## hrcA, Heat-inducible transcription repressor HrcA, Bacillus subtilis

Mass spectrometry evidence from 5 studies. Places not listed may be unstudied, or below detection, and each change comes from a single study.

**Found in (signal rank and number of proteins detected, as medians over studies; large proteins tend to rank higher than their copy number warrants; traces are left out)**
cultured cells | no. 1000 of 1700 (3 studies, 980 to 1100)
pellicle biofilm | no. 1500 of 2500 (1 study)

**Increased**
Bacillus subtilis PY79 cells with clean deletion of rsbRA-rsbS and all other stressosome components | 3% ethanol (60 min) vs untreated, in stressosome deletion strain | 3.6× (n=3)
Bacillus subtilis cultures grown in LB medium at 37 °C | 15 min at 54 °C vs before heat shock, wild type | 2.7× (n=3)
Bacillus subtilis cultures grown in LB medium at 37 °C | 30 min at 54 °C vs before heat shock, wild type | 2× (n=3)
Bacillus subtilis cultures grown in LB medium at 37 °C | 60 min at 54 °C vs before heat shock, wild type | 1.8× (n=3)
Bacillus subtilis cultures grown in LB medium at 37 °C | 15 min at 54 °C vs before heat shock, ymcA deletion | 3.4× (n=3); this study has 2 more such comparisons
Bacillus subtilis 168 cells grown in LB | ymcA deletion vs wild type, late exponential phase | 2.4× (n=4)